Tc00.1047053505983.20 (Nucleosome assembly protein-like protein, putative) in Trypanosoma cruzi

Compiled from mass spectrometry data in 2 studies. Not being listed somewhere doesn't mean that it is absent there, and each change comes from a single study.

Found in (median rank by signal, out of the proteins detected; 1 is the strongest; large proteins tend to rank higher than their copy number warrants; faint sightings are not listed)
  epimastigotes; rank 310 of 7500 (1 study)
  amastigotes; rank 510 of 4700 (1 study)
  cultured cells; rank 380 of 1900 (1 study)
  trypomastigotes; rank 560 of 3400 (1 study)
  cultured cells; rank 860 of 1900 (1 study)